## Glycine max LOC100781948 (Leucine-rich repeat-containing N-terminal plant-type domain-containing protein)

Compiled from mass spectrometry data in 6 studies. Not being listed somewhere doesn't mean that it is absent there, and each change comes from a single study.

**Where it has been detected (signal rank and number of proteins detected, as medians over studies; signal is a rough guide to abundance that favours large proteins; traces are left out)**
root | no. 370 of 5500 (1 study)
leaf | no. 250 of 1800 (4 studies, 120 to 420)
leaf (Glycine max with Tetranychus urticae) | no. 350 of 840 (1 study)
radicle | no. 1800 of 3100 (1 study)

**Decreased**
radicles of germinating soybean seeds; 50 mM CaCl2 vs water: 3.9-fold (n=3)